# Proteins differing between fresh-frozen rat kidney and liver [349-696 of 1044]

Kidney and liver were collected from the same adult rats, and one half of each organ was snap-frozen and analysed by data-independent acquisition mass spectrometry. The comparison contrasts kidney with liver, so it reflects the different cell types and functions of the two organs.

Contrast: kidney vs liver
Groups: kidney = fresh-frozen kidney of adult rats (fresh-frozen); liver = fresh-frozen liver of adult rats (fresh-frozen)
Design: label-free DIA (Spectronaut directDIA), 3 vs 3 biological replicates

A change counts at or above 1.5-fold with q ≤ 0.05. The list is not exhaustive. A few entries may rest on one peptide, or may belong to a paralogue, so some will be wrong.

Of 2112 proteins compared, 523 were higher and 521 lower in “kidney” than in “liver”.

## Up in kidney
gene,accession,name,factor,same_direction_in
L3hypdh,D3ZV91,,3.2-fold,3/3
Atp6v0d1,A0A8I6AMP1,V-type proton ATPase subunit,3.2-fold,3/3
Gns,Q32KJ5,N-acetylglucosamine-6-sulfatase,3.2-fold,3/3
Crym,Q9QYU4,Ketimine reductase mu-crystallin,3.1-fold,2/2
Ctsh,P00786,Pro-cathepsin H,3.1-fold,3/3
Akr1c3l1,A0A8I5ZMV2,Aldo-keto reductase family 1 member C3-like 1,3.1-fold,2/2
Cstb,P01041,Cystatin-B,3.1-fold,3/3
Anxa2,Q07936,Annexin A2,3-fold,3/3
Col6a3,A0A8I5ZTR6,Collagen type VI alpha 3 chain,3-fold,3/3
Sptbn1,G3V6S0,Spectrin beta chain,3-fold,3/3
Rufy3,A0A0G2K6A9,RUN and FYVE domain containing 3,2.9-fold,2/2
Abracl,A0A8I6G8K6,,2.9-fold,2/2
Tns1,A0A8I5Y194,Tensin 1,2.9-fold,2/2
Cyfip1,D4A8H8,Cytoplasmic FMR1-interacting protein,2.9-fold,2/2
Glb1,A0A8I6G4Z3,Beta-galactosidase,2.8-fold,3/3
Pdk2,Q64536,"[Pyruvate dehydrogenase (acetyl-transferring)] kinase isozyme 2, mitochondrial",2.8-fold,2/2
Ehd1,Q641Z6,EH domain-containing protein 1,2.8-fold,3/3
Nherf2,Q920G2,Na(+)/H(+) exchange regulatory cofactor NHE-RF2,2.8-fold,2/2
Iah1,Q711G3,Isoamyl acetate-hydrolyzing esterase 1 homolog,2.7-fold,3/3
Eno1,P04764,Alpha-enolase,2.7-fold,3/3
Col6a1,D3ZUL3,Collagen alpha-1(VI) chain,2.7-fold,3/3
Stmn1,P13668,Stathmin,2.7-fold,2/2
Snap23,O70377,Synaptosomal-associated protein 23,2.6-fold,3/3
Vdac1,Q9Z2L0,Non-selective voltage-gated ion channel VDAC1,2.6-fold,3/3
Cycs,P62898,"Cytochrome c, somatic",2.6-fold,3/3
Cirbp,P60825,Cold-inducible RNA-binding protein,2.6-fold,3/3
Rala,P63322,Ras-related protein Ral-A,2.6-fold,3/3
Sptan1,P16086,"Spectrin alpha chain, non-erythrocytic 1",2.6-fold,3/3
Lrpap1,Q99068,Alpha-2-macroglobulin receptor-associated protein,2.5-fold,3/3
Pck1,P07379,"Phosphoenolpyruvate carboxykinase, cytosolic [GTP]",2.5-fold,3/3
Asrgl1,Q8VI04,Isoaspartyl peptidase/L-asparaginase,2.5-fold,3/3
Rab11b,O35509,Ras-related protein Rab-11B,2.5-fold,3/3
Col6a2,A0A8I6ALT7,Collagen alpha-2(VI) chain,2.5-fold,3/3
Lamp1,P14562,Lysosome-associated membrane glycoprotein 1,2.5-fold,3/3
Ca2,P27139,Carbonic anhydrase 2,2.5-fold,3/3
Pdha1,A0A0G2JW90,Pyruvate dehydrogenase E1 component subunit alpha,2.5-fold,3/3
Tpm2,A0A8I5ZZ90,,2.4-fold,3/3
Myo1c,Q63355,Unconventional myosin-Ic,2.4-fold,3/3
Pdhb,P49432,"Pyruvate dehydrogenase E1 component subunit beta, mitochondrial",2.4-fold,3/3
Pafah1b3,O35263,Platelet-activating factor acetylhydrolase IB subunit alpha1,2.4-fold,2/2
B0BNC9,B0BNC9,Quinone oxidoreductase-like protein 2,2.4-fold,2/2
Ckb,P07335,Creatine kinase B-type,2.4-fold,3/3
Iqgap1,A0A8I6AJK7,IQ motif containing GTPase activating protein 1,2.4-fold,3/3
Rmdn1,Q4G069,Regulator of microtubule dynamics protein 1,2.4-fold,3/3
Rbp4,P04916,Retinol-binding protein 4,2.3-fold,3/3
Slc25a11,G3V6H5,Mitochondrial 2-oxoglutarate/malate carrier protein,2.3-fold,3/3
Mgll,Q8R431,Monoglyceride lipase,2.3-fold,3/3
Pgk2,Q5XIV1,Phosphoglycerate kinase,2.3-fold,2/2
Dlat,P08461,"Dihydrolipoyllysine-residue acetyltransferase component of pyruvate dehydrogenase complex, mitochondrial",2.3-fold,3/3
Tagln2,Q5XFX0,Transgelin-2,2.3-fold,3/3
Vamp8,Q9WUF4,Vesicle-associated membrane protein 8,2.3-fold,3/3
Anxa5,P14668,Annexin A5,2.3-fold,3/3
Clta,P08081,Clathrin light chain A,2.3-fold,3/3
Ehd4,Q8R3Z7,EH-domain containing 4,2.3-fold,3/3
Arl8b,Q66HA6,ADP-ribosylation factor-like protein 8B,2.3-fold,3/3
Oplah,P97608,5-oxoprolinase,2.3-fold,3/3
Tpm4,P09495,Tropomyosin alpha-4 chain,2.3-fold,3/3
Apoo,A0A8I6A768,MICOS complex subunit,2.3-fold,3/3
Gna13,Q6Q7Y5,Guanine nucleotide-binding protein subunit alpha-13,2.3-fold,2/2
Hdac6,A0A8I6GM68,Protein deacetylase HDAC6,2.3-fold,3/3
Arrb1,P29066,Beta-arrestin-1,2.3-fold,3/3
Serpinh1,Q5RJR9,,2.3-fold,3/3
Sh3bgrl2,A0A0G2K8I0,SH3 domain-binding glutamic acid-rich-like protein,2.3-fold,3/3
Gnb1,P54311,Guanine nucleotide-binding protein G(I)/G(S)/G(T) subunit beta-1,2.3-fold,3/3
Rtca,F6PU86,RNA 3'-terminal phosphate cyclase,2.2-fold,3/3
Ndufb1,P0DN35,NADH dehydrogenase [ubiquinone] 1 beta subcomplex subunit 1,2.2-fold,2/2
Mvp,Q62667,Major vault protein,2.2-fold,3/3
Ywhaz,P63102,14-3-3 protein zeta/delta,2.2-fold,3/3
Serpinf1,A0A8J8XL70,,2.2-fold,3/3
Atp2b1,A0A8L2QSH6,Calcium-transporting ATPase,2.2-fold,3/3
Inpp1,Q5RJK6,,2.2-fold,3/3
Mdh1,O88989,"Malate dehydrogenase, cytoplasmic",2.2-fold,3/3
Sri,A0A8I5Y9M9,ADAM metallopeptidase domain 22,2.2-fold,3/3
Ethe1,B0BNJ4,,2.2-fold,3/3
Q5U2Q3,Q5U2Q3,Ester hydrolase C11orf54 homolog,2.2-fold,3/3
Atp5f1e,P29418,"ATP synthase F(1) complex subunit epsilon, mitochondrial",2.1-fold,2/2
Pls1,A0A0G2QC04,Plastin 1,2.1-fold,3/3
Ndufb5,D4A565,"NADH dehydrogenase [ubiquinone] 1 beta subcomplex subunit 5, mitochondrial",2.1-fold,3/3
Arl3,P37996,ADP-ribosylation factor-like protein 3,2.1-fold,2/2
Glyat,Q5PQT3,Glycine N-acyltransferase,2.1-fold,3/3
Rhot2,Q7TSA0,Mitochondrial Rho GTPase 2,2.1-fold,2/2
Tpd52,A0A0G2K865,Tumor protein D52,2.1-fold,3/3
Gstt3,A0A8I5ZLR0,"Glutathione S-transferase, theta 3",2.1-fold,3/3
Gnai3,P08753,Guanine nucleotide-binding protein G(i) subunit alpha-3,2.1-fold,2/2
Sugct,Q68FU4,Succinyl-CoA:glutarate CoA-transferase,2.1-fold,2/2
Lgalsl,A0A8I6ABY4,Galectin,2.1-fold,2/2
Ndufs7,A0A8I6AES7,,2.1-fold,3/3
Msra,Q923M1,Mitochondrial peptide methionine sulfoxide reductase,2.1-fold,3/3
Coro1a,Q91ZN1,Coronin-1A,2.1-fold,3/3
Cbx3,Q5RJK5,Chromobox 3,2.1-fold,2/2
Cgnl1,A0A8I6AMD9,Cingulin-like 1,2-fold,3/3
Gnai2,P04897,Guanine nucleotide-binding protein G(i) subunit alpha-2,2-fold,3/3
Prdx3,A0A8I5ZMG4,"Thioredoxin-dependent peroxide reductase, mitochondrial",2-fold,3/3
Ndufa6,D4A3V2,NADH dehydrogenase [ubiquinone] 1 alpha subcomplex subunit 6,2-fold,3/3
Cs,A0A8I6GES0,Citrate synthase,2-fold,3/3
Ywhaq,P68255,14-3-3 protein theta,2-fold,3/3
Slc25a5,Q09073,ADP/ATP translocase 2,2-fold,3/3
Cfl1,P45592,Cofilin-1,2-fold,3/3
Gnb2,P54313,Guanine nucleotide-binding protein G(I)/G(S)/G(T) subunit beta-2,2-fold,3/3
Chchd3,A0A8I6AD55,Coiled-coil-helix-coiled-coil-helix domain containing 3,2-fold,3/3
Cisd1,B0K020,CDGSH iron-sulfur domain-containing protein 1,2-fold,3/3
Dynlrb1,P62628,Dynein light chain roadblock-type 1,2-fold,2/2
Ndufs1,Q66HF1,"NADH-ubiquinone oxidoreductase 75 kDa subunit, mitochondrial",2-fold,3/3
Akr1b1,P07943,Aldo-keto reductase family 1 member B1,2-fold,3/3
Ndufs4,Q5XIF3,"NADH dehydrogenase [ubiquinone] iron-sulfur protein 4, mitochondrial",2-fold,3/3
Epb41l2,A0A0G2K162,Erythrocyte membrane protein band 4.1-like 2,2-fold,2/2
Ndufa4,F7FN80,Cytochrome c oxidase subunit NDUFA4,2-fold,3/3
Acsm3,Q6SKG1,"Acyl-coenzyme A synthetase ACSM3, mitochondrial",2-fold,2/2
Dync1li1,Q9QXU8,Cytoplasmic dynein 1 light intermediate chain 1,2-fold,2/2
Ttgn1,P19814,Trans-Golgi network integral membrane protein TGN38,2-fold,2/2
Acot1,O88267,Acyl-coenzyme A thioesterase 1,2-fold,3/3
Nap1l4,Q5U2Z3,Nucleosome assembly protein 1-like 4,2-fold,2/2
Twf1,Q5RJR2,Twinfilin-1,2-fold,3/3
Galm,Q66HG4,Galactose mutarotase,1.9-fold,3/3
Ndufb3,A0A8I5Y9A4,NADH dehydrogenase [ubiquinone] 1 beta subcomplex subunit 3,1.9-fold,3/3
Ndufv3,Q6PCU8,"NADH dehydrogenase [ubiquinone] flavoprotein 3, mitochondrial",1.9-fold,3/3
Pdxk,O35331,Pyridoxal kinase,1.9-fold,3/3
Snx2,B2RYP4,Sorting nexin-2,1.9-fold,3/3
Ndufv1,Q5XIH3,"NADH dehydrogenase [ubiquinone] flavoprotein 1, mitochondrial",1.9-fold,3/3
Impa1,F1M978,Inositol-1-monophosphatase,1.9-fold,3/3
Actg1,P63259,"Actin, cytoplasmic 2",1.9-fold,3/3
Akr7a2,Q8CG45,Aflatoxin B1 aldehyde reductase member 2,1.9-fold,3/3
Snx3,Q5U211,Sorting nexin-3,1.9-fold,3/3
Gpi,Q6P6V0,Glucose-6-phosphate isomerase,1.9-fold,3/3
Sucla2,F1LM47,"Succinate--CoA ligase [ADP-forming] subunit beta, mitochondrial",1.9-fold,3/3
Dpysl2,A0A8I6ANE0,Dihydropyrimidinase-related protein 2,1.9-fold,3/3
Ptma,P06302,Prothymosin alpha,1.9-fold,3/3
Apoa4,P02651,Apolipoprotein A-IV,1.9-fold,3/3
Oat,P04182,"Ornithine aminotransferase, mitochondrial",1.9-fold,3/3
Cltc,A0A8I6AGZ0,Clathrin heavy chain,1.9-fold,3/3
Ndufv2,P19234,"NADH dehydrogenase [ubiquinone] flavoprotein 2, mitochondrial",1.9-fold,3/3
Ambp,Q64240,Protein AMBP,1.9-fold,3/3
Exoc4,Q62824,Exocyst complex component 4,1.9-fold,2/2
Ndufs3,A0A8I6ADT5,"NADH dehydrogenase [ubiquinone] iron-sulfur protein 3, mitochondrial",1.9-fold,3/3
Ndufs5,B5DEL8,NADH dehydrogenase [ubiquinone] iron-sulfur protein 5,1.9-fold,3/3
Ndufa10,Q561S0,"NADH dehydrogenase [ubiquinone] 1 alpha subcomplex subunit 10, mitochondrial",1.9-fold,3/3
Vdac2,P81155,Non-selective voltage-gated ion channel VDAC2,1.9-fold,3/3
Gss,P46413,Glutathione synthetase,1.9-fold,3/3
Epb41,A0A8I5Y1T6,Protein 4.1,1.9-fold,3/3
Rab5a,A0A8I5ZS76,small monomeric GTPase,1.9-fold,3/3

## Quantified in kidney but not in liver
gene,accession,description,replicates_detected
Acot9,F7ETS0,Acyl-CoA thioesterase 9,3/3
Lama1,D4A409,Basement membrane-specific heparan sulfate proteoglycan core protein,3/3
Ca4,P48284,Carbonic anhydrase 4,3/3
Dnajc13,A0A8I6AFJ7,DnaJ heat shock protein family (Hsp40) member C13,3/3
Cubn,O70244,Cubilin,3/3
Slc22a5,O70594,Organic cation/carnitine transporter 2,3/3
Ddah2,Q6MG60,Putative hydrolase DDAH2,3/3
Mgp,P08494,Matrix Gla protein,3/3
Arsb,P50430,Arylsulfatase B,3/3
Bin1,O08839,Myc box-dependent-interacting protein 1,3/3
Ralb,P36860,Ras-related protein Ral-B,3/3
Igfbp7,F1M9B2,Insulin-like growth factor binding protein 7,3/3
Amn,D3ZFK9,Protein amnionless,3/3
Neu1,Q99PW3,Sialidase-1,3/3
Ada,Q920P6,Adenosine deaminase,3/3
Rab11fip5,A0A0G2K1W1,Rab11 family-interacting protein 5,3/3
Hpcal1,P62749,Hippocalcin-like protein 1,3/3
Plcb1,P10687,"1-phosphatidylinositol 4,5-bisphosphate phosphodiesterase beta-1",3/3
Slc5a12,A0A8I6ARH5,Solute carrier family 5 member 12,3/3
Pygb,P53534,"Glycogen phosphorylase, brain form",3/3
Mapre3,Q5XIT1,Microtubule-associated protein RP/EB family member 3,3/3
Crkl,Q5U2U2,Crk-like protein,3/3
Mapt,D3ZKD9,Microtubule-associated protein,3/3
Slc13a3,Q9Z0Z5,Na(+)/dicarboxylate cotransporter 3,3/3
Khdrbs1,Q91V33,"KH domain-containing, RNA-binding, signal transduction-associated protein 1",3/3
Lin7c,Q792I0,Protein lin-7 homolog C,3/3
Dsc2,A0A0G2K3I3,Desmocollin 2,3/3
Ccdc6,D4AEK9,Coiled-coil domain containing 6,3/3
Npl,Q66H59,N-acetylneuraminate lyase,3/3
Myh10,A0A8I5ZJL1,Myosin-10,3/3
Psph,Q5M819,Phosphoserine phosphatase,3/3
Gnaq,D4AE68,Guanine nucleotide-binding protein subunit alpha,3/3
Rras2,Q5BJU0,RAS related 2,3/3
Cfd,P32038,Complement factor D,3/3
Prps2,P09330,Ribose-phosphate pyrophosphokinase 2,3/3
Lztfl1,Q562C6,Leucine zipper transcription factor-like protein 1,3/3

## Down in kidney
gene,accession,description,factor,same_direction_in
Acsl5,O88813,Long-chain-fatty-acid--CoA ligase 5,3.3-fold,3/3
Ftl1,P02793,Ferritin light chain 1,3.3-fold,3/3
Hspa5,P06761,Endoplasmic reticulum chaperone BiP,3.3-fold,3/3
Srm,M0RCX8,Spermidine synthase,3.2-fold,3/3
Ugt1a1,Q64550,UDP-glucuronosyltransferase 1A1,3.2-fold,3/3
H6pd,D4A7D7,GDH/6PGL endoplasmic bifunctional protein,3.2-fold,3/3
Hebp1,B4F7C7,Heme-binding protein 1,3.2-fold,2/2
Lrrc59,Q5RJR8,Leucine-rich repeat-containing protein 59,3.2-fold,3/3
Ssr1,A0A8I5ZVE2,Translocon-associated protein subunit alpha,3.2-fold,3/3
Sec61b,B2RZD1,,3.1-fold,3/3
Sqor,A0A8I6A347,"Sulfide:quinone oxidoreductase, mitochondrial",3.1-fold,2/2
Phyh,P57093,"Phytanoyl-CoA dioxygenase, peroxisomal",3.1-fold,3/3
Adk,A0A0G2JSL8,Adenosine kinase,3.1-fold,3/3
Calr,P18418,Calreticulin,3.1-fold,3/3
Hsd17b11,Q6AYS8,Estradiol 17-beta-dehydrogenase 11,3.1-fold,2/2
Dmgdh,Q63342,"Dimethylglycine dehydrogenase, mitochondrial",3.1-fold,3/3
Pcyt2,O88637,Ethanolamine-phosphate cytidylyltransferase,3-fold,3/3
Blvrb,B5DF65,,3-fold,3/3
Glrx,Q9ESH6,Glutaredoxin-1,3-fold,3/3
Pecr,Q9WVK3,Peroxisomal trans-2-enoyl-CoA reductase,3-fold,3/3
Gnpnat1,B1H249,,3-fold,3/3
Aox3,A0A1B0GWV6,aldehyde oxidase,3-fold,2/2
Lman1,Q62902,Protein ERGIC-53,3-fold,3/3
Carhsp1,Q9WU49,Calcium-regulated heat stable protein 1,2.9-fold,3/3
Pdia3,P11598,Protein disulfide-isomerase A3,2.9-fold,3/3
Ssr4,Q07984,Translocon-associated protein subunit delta,2.9-fold,3/3
Hdlbp,Q3KRF2,,2.9-fold,3/3
Atl3,A0A0G2JSS9,Atlastin GTPase 3,2.8-fold,3/3
Snd1,Q66X93,Staphylococcal nuclease domain-containing protein 1,2.8-fold,3/3
Ddrgk1,A0A8I6AKQ6,DDRGK domain-containing protein 1,2.8-fold,2/2
Ddt,P80254,D-dopachrome decarboxylase,2.8-fold,3/3
Pon2,Q6AXM8,Serum paraoxonase/arylesterase 2,2.8-fold,3/3
Prxl2a,Q6AXX6,Peroxiredoxin-like 2A,2.8-fold,2/2
Fabp5,P55053,Fatty acid-binding protein 5,2.8-fold,3/3
Tmt1a,A0A8I6A343,Thiol methyltransferase 1A,2.8-fold,2/2
Tars1,A0A0G2K9V6,threonine--tRNA ligase,2.8-fold,3/3
Acad11,B3DMA2,Acyl-CoA dehydrogenase family member 11,2.7-fold,3/3
Rig1,A0A8I6AN81,RNA helicase,2.7-fold,2/2
Sardh,F1LRY5,"Sarcosine dehydrogenase, mitochondrial",2.7-fold,3/3
Tbl2,M0RCS2,Transducin beta-like protein 2,2.7-fold,3/3
Gstk1,P24473,Glutathione S-transferase kappa 1,2.7-fold,3/3
Hyi,F1LZJ4,Putative hydroxypyruvate isomerase,2.7-fold,3/3
Hacd3,D4ABI7,Very-long-chain (3R)-3-hydroxyacyl-CoA dehydratase,2.7-fold,3/3
Gusb,P06760,Beta-glucuronidase,2.7-fold,3/3
Lonp2,Q3MIB4,"Lon protease homolog 2, peroxisomal",2.7-fold,3/3
Tor1aip2,Q6P752,Torsin-1A-interacting protein 2,2.7-fold,2/2
Cars1,A0A8I5Y9V4,"Cysteine--tRNA ligase, cytoplasmic",2.7-fold,2/2
As3mt,Q8VHT6,Arsenite methyltransferase,2.7-fold,3/3
Pgm1,Q499Q4,,2.6-fold,3/3
Rpn1,Q6P7A7,Dolichyl-diphosphooligosaccharide--protein glycosyltransferase subunit 1,2.6-fold,3/3
Idi1,O35760,Isopentenyl-diphosphate Delta-isomerase 1,2.6-fold,2/2
Txndc5,A0A8I6APN3,protein disulfide-isomerase,2.6-fold,2/2
Hpd,P32755,4-hydroxyphenylpyruvate dioxygenase,2.6-fold,3/3
Ctsc,P80067,Dipeptidyl peptidase 1,2.6-fold,3/3
Abca8a,D3ZCF8,"ATP-binding cassette, subfamily A (ABC1), member 8a",2.6-fold,2/2
Hyou1,A0A8J8XLC6,Hypoxia up-regulated protein 1,2.6-fold,3/3
Maoa,G3V9Z3,Amine oxidase,2.6-fold,3/3
Hsp90b1,Q66HD0,Endoplasmin,2.5-fold,3/3
Fah,P25093,Fumarylacetoacetase,2.5-fold,3/3
Fth1,A0A8I5ZU81,,2.5-fold,2/2
Acaa2,G3V9U2,Acetyl-CoA acyltransferase 2,2.5-fold,3/3
Ehhadh,P07896,Peroxisomal bifunctional enzyme,2.5-fold,3/3
Echdc3,Q3MIE0,"Enoyl-CoA hydratase domain-containing protein 3, mitochondrial",2.5-fold,3/3
Ddost,Q641Y0,Dolichyl-diphosphooligosaccharide--protein glycosyltransferase 48 kDa subunit,2.5-fold,3/3
Rmdn2,Q498D5,Regulator of microtubule dynamics protein 2,2.4-fold,2/2
ENSRNOG00000063788,A0A8I6A7U2,"Aldo-keto reductase family 1, member C13",2.4-fold,2/2
Kynu,P70712,Kynureninase,2.4-fold,3/3
Cgn,A0A8I6A4L9,Cingulin,2.4-fold,2/2
Clcc1,Q9WU61,Chloride channel CLIC-like protein 1,2.4-fold,2/2
Ptgr1,P97584,Prostaglandin reductase 1,2.4-fold,3/3
Steap4,Q4V8K1,Metalloreductase STEAP4,2.4-fold,2/2
Por,P00388,NADPH--cytochrome P450 reductase,2.4-fold,3/3
Diaph1,F1M775,Protein diaphanous homolog 1,2.4-fold,3/3
Galk1,A0A8I6ARU6,Galactokinase,2.4-fold,3/3
Crip2,P36201,Cysteine-rich protein 2,2.4-fold,3/3
Fkbp8,Q3B7U9,Peptidyl-prolyl cis-trans isomerase FKBP8,2.4-fold,3/3
Prodh,F1MAR6,Proline dehydrogenase,2.4-fold,3/3
Hspa13,O35162,Heat shock 70 kDa protein 13,2.4-fold,2/2
Spcs2,D3ZD11,Signal peptidase complex subunit 2,2.4-fold,3/3
Acox1,A0A8I6A8D0,Acyl-coenzyme A oxidase,2.3-fold,3/3
Aspdh,A0A8L2QVB9,Aspartate dehydrogenase domain-containing protein,2.3-fold,3/3
Rpn2,P25235,Dolichyl-diphosphooligosaccharide--protein glycosyltransferase subunit 2,2.3-fold,3/3
Ugt1a7c,Q6T5E8,,2.3-fold,3/3
Rpl36l3,D3ZZ95,60S ribosomal protein L36,2.3-fold,2/2
Dbi,P11030,Acyl-CoA-binding protein,2.3-fold,3/3
Sar1b,Q5HZY2,Small COPII coat GTPase SAR1B,2.3-fold,3/3
Ubxn1,Q499N6,UBX domain-containing protein 1,2.2-fold,2/2
Acaa1a,P21775,"3-ketoacyl-CoA thiolase A, peroxisomal",2.2-fold,3/3
Stt3a,A0A8I6AND0,Dolichyl-diphosphooligosaccharide--protein glycosyltransferase subunit STT3A,2.2-fold,3/3
Sec11a,P42667,Signal peptidase complex catalytic subunit SEC11A,2.2-fold,3/3
Cpt2,A0A8I5ZV78,"Carnitine O-palmitoyltransferase 2, mitochondrial",2.2-fold,3/3
Acadl,P15650,"Long-chain specific acyl-CoA dehydrogenase, mitochondrial",2.2-fold,3/3
Nat1,P50297,Arylamine N-acetyltransferase 1,2.2-fold,2/2
Retsat,A0A8I6A1R3,"All-trans-retinol 13,14-reductase",2.2-fold,3/3
Pnp,P85973,Purine nucleoside phosphorylase,2.2-fold,3/3
AABR07025928.1,A0A0G2K689,,2.2-fold,2/2
C5h1orf50,D4A7G9,Similar to human chromosome 1 open reading frame 50,2.2-fold,3/3
Srpra,A0A8I6A8B7,,2.2-fold,2/2
Gpd1,O35077,"Glycerol-3-phosphate dehydrogenase [NAD(+)], cytoplasmic",2.2-fold,3/3
Aldh9a1,A0A0G2JSI1,4-trimethylaminobutyraldehyde dehydrogenase,2.1-fold,3/3
Uggt1,Q9JLA3,UDP-glucose:glycoprotein glucosyltransferase 1,2.1-fold,3/3
Mia3,A0A0G2JVM2,MIA SH3 domain ER export factor 3,2.1-fold,3/3
Gorasp2,A0A0G2K3Q2,Golgi reassembly stacking protein 2,2.1-fold,3/3
Tmed9,Q5I0E7,Transmembrane emp24 domain-containing protein 9,2.1-fold,3/3
Cul2,A0A8I6G8I6,Cullin 2,2.1-fold,2/2
Gda,Q9WTT6,Guanine deaminase,2.1-fold,3/3
A1cf,Q923K9,APOBEC1 complementation factor,2.1-fold,3/3
Etfdh,Q6UPE1,"Electron transfer flavoprotein-ubiquinone oxidoreductase, mitochondrial",2.1-fold,3/3
Rpl29,P25886,Large ribosomal subunit protein eL29,2.1-fold,2/2
Larp1,A0A8I6GJC3,"La ribonucleoprotein 1, translational regulator",2.1-fold,3/3
Ces2a,Q8K3R0,Pyrethroid hydrolase Ces2a,2.1-fold,3/3
Slc27a2,P97524,Long-chain fatty acid transport protein 2,2.1-fold,3/3
Fam136a,B0BN94,Protein FAM136A,2-fold,2/2
Ppib,P24368,Peptidyl-prolyl cis-trans isomerase B,2-fold,3/3
Psmg1,D4AAH6,Proteasome assembly chaperone 1,2-fold,3/3
Ilvbl,D4ACG2,2-hydroxyacyl-CoA lyase 2,2-fold,2/2
Gsta1,P00502,Glutathione S-transferase alpha-1,2-fold,3/3
Acat2,Q5XI22,"Acetyl-CoA acetyltransferase, cytosolic",2-fold,3/3
Ccs,Q9JK72,Copper chaperone for superoxide dismutase,2-fold,2/2
Agmat,Q0D2L3,"Guanidino acid hydrolase, mitochondrial",2-fold,3/3
Glud1,P10860,"Glutamate dehydrogenase 1, mitochondrial",2-fold,3/3
Cdv3,Q5XIM5,Protein CDV3 homolog,2-fold,3/3
Sec61a1,P61621,Protein transport protein Sec61 subunit alpha isoform 1,2-fold,3/3
Ufl1,B2GV24,E3 UFM1-protein ligase 1,2-fold,3/3
Rplp2,P02401,Large ribosomal subunit protein P2,2-fold,3/3
Sec63,A0A8I5ZYJ9,"SEC63 homolog, protein translocation regulator",2-fold,2/2
Adh5,P12711,Alcohol dehydrogenase class-3,2-fold,3/3
Fdxr,P56522,"NADPH:adrenodoxin oxidoreductase, mitochondrial",2-fold,3/3
Sec62,A0A8I6A8V9,Translocation protein SEC62,2-fold,2/2
Echdc2,D3ZIL6,Enoyl CoA hydratase domain containing 2,2-fold,3/3
Yars1,Q4KM49,"Tyrosine--tRNA ligase, cytoplasmic",2-fold,3/3
Stt3b,A0A8I5ZNT8,Dolichyl-diphosphooligosaccharide--protein glycosyltransferase subunit STT3B,2-fold,3/3
Ppm1a,P20650,Protein phosphatase 1A,2-fold,2/2
Sod1,P07632,Superoxide dismutase [Cu-Zn],2-fold,3/3
Fkbp2,A0A8I6GH88,peptidylprolyl isomerase,2-fold,3/3
Cyb5r3,P20070,NADH-cytochrome b5 reductase 3,1.9-fold,3/3
Slc25a20,P97521,Mitochondrial carnitine/acylcarnitine carrier protein,1.9-fold,3/3
Prrc1,Q3T1I4,Protein PRRC1,1.9-fold,2/2
Rpl31,P62902,Large ribosomal subunit protein eL31,1.9-fold,3/3
Pgrmc2,Q5XIU9,Membrane-associated progesterone receptor component 2,1.9-fold,2/2
Calu,G3V6S3,Calumenin,1.9-fold,3/3

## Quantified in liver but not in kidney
gene_name,protein_id,protein,replicates_detected
Lrp1,G3V928,Prolow-density lipoprotein receptor-related protein 1,3/3
Abcc2,Q63120,ATP-binding cassette sub-family C member 2,3/3
Slc10a1,P26435,Hepatic sodium/bile acid cotransporter,3/3
Adh4,Q7TQ90,Alcohol dehydrogenase class-3,3/3
Lcat,P18424,Phosphatidylcholine-sterol acyltransferase,3/3
Fads2,Q9Z122,Acyl-CoA 6-desaturase,3/3
Dsp,F1LMV6,Desmoplakin,3/3
Ctsz,Q9R1T3,Cathepsin Z,3/3
St6gal1,P13721,"Beta-galactoside alpha-2,6-sialyltransferase 1",3/3
Psmb8,P28064,Proteasome subunit beta type-8,3/3
Galt,P43424,Galactose-1-phosphate uridylyltransferase,3/3
Cyp2t1,A0A0G2K2P4,unspecific monooxygenase,3/3
Pipox,Q5I0K1,Pipecolic acid oxidase,3/3
Ergic1,A0A8I5Y591,Endoplasmic reticulum-Golgi intermediate compartment protein,3/3
Gys2,P17625,"Glycogen [starch] synthase, liver",3/3
Sdsl,A0A6N3IN21,Serine dehydratase-like,3/3
Alcam,O35112,CD166 antigen,3/3
Tfr2,B2GUY2,Transferrin receptor protein 2,3/3
Sec16b,Q75N33,Protein transport protein Sec16B,3/3
Ca5a,P43165,"Carbonic anhydrase 5A, mitochondrial",3/3
Oxr1,A0A0G2K7Y2,Oxidation resistance protein 1,3/3
Elovl5,Q920L7,Very long chain fatty acid elongase 5,3/3
Ssna1,B2RZ20,SS nuclear autoantigen 1,3/3
Gbp7,D3ZV82,Guanylate binding protein 7,3/3
Mcpt8,P97594,Mast cell protease 8,3/3
Plin2,A0A8I5ZQJ5,Perilipin,3/3
Kpna2,Q6P6T9,Importin subunit alpha,3/3
Sdf4,Q91ZS3,45 kDa calcium-binding protein,3/3
Adpgk,G3V784,ADP-dependent glucokinase,3/3
Pkp2,F1M7L9,Plakophilin-2,3/3
Os9,A0A8I6GKC0,Endoplasmic reticulum lectin,3/3